== lrs1 – Putative leucine--tRNA ligase, cytoplasmic in Schizosaccharomyces pombe ==

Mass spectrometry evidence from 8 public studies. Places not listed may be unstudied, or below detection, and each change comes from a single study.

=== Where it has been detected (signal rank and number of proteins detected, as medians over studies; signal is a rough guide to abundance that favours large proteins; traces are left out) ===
- cultured cells — rank 150 of 1800 (4 studies, 67 to 200)

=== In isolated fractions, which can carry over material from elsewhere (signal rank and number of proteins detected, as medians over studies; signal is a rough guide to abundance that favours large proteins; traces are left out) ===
- cultured cells, culture medium — rank 250 of 2800 (1 study)

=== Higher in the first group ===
- phosphate starvation for 12 h vs phosphate-replete medium, in culture medium of Schizosaccharomyces pombe cells grown in defined synthetic medium for 12 h: 2-fold (n=3)

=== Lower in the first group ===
- phosphate-free medium for 8 h vs before starvation, in Schizosaccharomyces pombe whole-cell lysates: 1.6-fold
- phosphate-free medium for 12 h vs before starvation, in Schizosaccharomyces pombe whole-cell lysates: 1.8-fold
- phosphate-free medium for 24 h vs before starvation, in Schizosaccharomyces pombe whole-cell lysates: 2.2-fold

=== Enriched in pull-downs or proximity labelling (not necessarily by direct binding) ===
- Bin3-Protein A pull-down vs untagged control pull-down, in Protein A pull-downs from Schizosaccharomyces pombe cells: quantified only in Bin3 bait (n=2)
- Epe1-GFP pull-down vs untagged control, in anti-GFP pull-downs from Schizosaccharomyces pombe cells: quantified only in Epe1-GFP (n=3)